Streptomyces coelicolor SCO7102 Uncharacterized protein

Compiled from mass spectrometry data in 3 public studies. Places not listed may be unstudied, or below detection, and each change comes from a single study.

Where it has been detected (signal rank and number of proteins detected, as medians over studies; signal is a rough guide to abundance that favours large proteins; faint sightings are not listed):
  cultured cells: no. 1000 of 1800 (3 studies, 480 to 1200)

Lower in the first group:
  mycelium of Streptomyces coelicolor M1152 from batch fermentations | 65 h vs 33 h after inoculation (after vs before phosphate depletion) | 2.2x (n=3)
  Streptomyces coelicolor colonies grown on SFM agar | strain 2H1I vs wild type | 4.9x (n=3)
  Streptomyces coelicolor colonies grown on SFM agar | strain 9H1A vs wild type | 3.5x (n=3)
  Streptomyces coelicolor colonies grown on SFM agar | strain 9H1B vs wild type | 6.6x (n=3)